## Saccharomyces cerevisiae SUA7 – Transcription initiation factor IIB

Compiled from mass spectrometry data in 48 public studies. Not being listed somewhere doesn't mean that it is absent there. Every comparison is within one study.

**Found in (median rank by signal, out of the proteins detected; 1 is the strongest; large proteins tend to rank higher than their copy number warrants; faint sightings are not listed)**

- cultured cells; no. 1700 of 3600 (47 studies, middle half 1500 to 2100)

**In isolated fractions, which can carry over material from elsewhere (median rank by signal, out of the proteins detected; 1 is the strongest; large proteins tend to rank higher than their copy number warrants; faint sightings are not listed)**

- cultured cells, 78,000 g pellet; no. 770 of 2800 (1 study)
- cultured cells, crude membranes; no. 900 of 3500 (1 study)

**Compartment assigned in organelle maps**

- nucleus; yeast cells

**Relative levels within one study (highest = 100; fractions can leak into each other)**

- fractions of cultured cells: 78,000 g pellet 100, 24,000 g pellet 46, cytosol 44, 1,000 g pellet 32, down to 6,000 g pellet 25

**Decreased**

- Zeocin vs untreated, in wild-type cells — chromatin fraction of alpha-factor G1-arrested Saccharomyces cerevisiae cells — 1.6x (n=3)

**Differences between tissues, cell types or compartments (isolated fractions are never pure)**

- Elo3-isolated ER membranes vs whole cell lysate — Saccharomyces cerevisiae cells expressing Elo3 bait grown in SCD complete medium — 1.7x higher (n=3)
- Rtn1-isolated ER membranes vs whole cell lysate — Saccharomyces cerevisiae cells expressing Rtn1 bait grown in SCD complete medium — 1.9x higher (n=3)

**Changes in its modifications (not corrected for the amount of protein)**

- S61 phosphorylation (P29055): nitrogen starvation vs exponential growth, wild type — Saccharomyces cerevisiae wild-type cells grown in synthetic dextrose complete medium — 2x lower (n=6)
- S67 phosphorylation (P29055): nitrogen starvation vs exponential growth, wild type — Saccharomyces cerevisiae wild-type cells grown in synthetic dextrose complete medium — 1.8x lower (n=6)
- S83 phosphorylation (P29055): rapamycin for 1 h vs untreated, in npr1 deletion cells — Saccharomyces cerevisiae cells grown in synthetic dextrose complete medium — 2.5x lower (n=3)